**ATG18A Autophagy-related protein 18a, Arabidopsis thaliana**

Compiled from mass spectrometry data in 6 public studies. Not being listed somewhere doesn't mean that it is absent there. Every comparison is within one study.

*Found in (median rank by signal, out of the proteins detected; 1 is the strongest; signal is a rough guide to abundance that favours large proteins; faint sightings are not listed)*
- root | rank 1400 of 7800 (2 studies, 1100 to 1700)
- mature pollen | rank 1800 of 3700 (1 study)
- seed | rank 3400 of 7800 (1 study)
- cell suspension culture | rank 2700 of 4800 (1 study)

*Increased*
- Arabidopsis thaliana plants; carbon starvation vs control with carbon, in atg5 knockout: 2.8x (n=4)
- Arabidopsis thaliana plants; carbon starvation vs control with carbon, in atg7 knockout: 2.9x (n=4)
- Arabidopsis thaliana plants; carbon starvation vs control with carbon, in atg8 nine-gene mutant: 2.5x (n=4)